**clpX (ATP-dependent Clp protease ATP-binding subunit ClpX) in Bacteroides thetaiotaomicron**

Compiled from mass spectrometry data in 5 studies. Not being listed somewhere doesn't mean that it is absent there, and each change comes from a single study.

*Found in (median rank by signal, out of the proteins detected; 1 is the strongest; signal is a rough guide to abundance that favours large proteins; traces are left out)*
* cultured cells (Bacteroides thetaiotaomicron with Agathobacter rectalis) | no. 580 of 2000 (1 study)
* cultured cells | no. 780 of 1900 (4 studies, 560 to 1000)

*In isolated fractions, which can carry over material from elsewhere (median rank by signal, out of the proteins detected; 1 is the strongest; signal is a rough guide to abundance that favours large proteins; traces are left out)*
* cultured cells, membranes | no. 840 of 3200 (1 study)